# A0A286ZHV7 Basement membrane-specific heparan sulfate proteoglycan core protein isoform b in Sus scrofa

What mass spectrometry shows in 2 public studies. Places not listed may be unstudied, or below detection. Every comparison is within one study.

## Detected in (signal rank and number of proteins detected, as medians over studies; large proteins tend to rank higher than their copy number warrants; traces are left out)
  artery  no. 33 of 2100 (1 study)

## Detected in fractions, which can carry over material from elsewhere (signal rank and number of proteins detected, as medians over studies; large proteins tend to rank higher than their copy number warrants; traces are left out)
  artery, decellularized extracellular matrix  no. 30 of 2400 (1 study)
  stomach, extracellular matrix  no. 66 of 560 (1 study)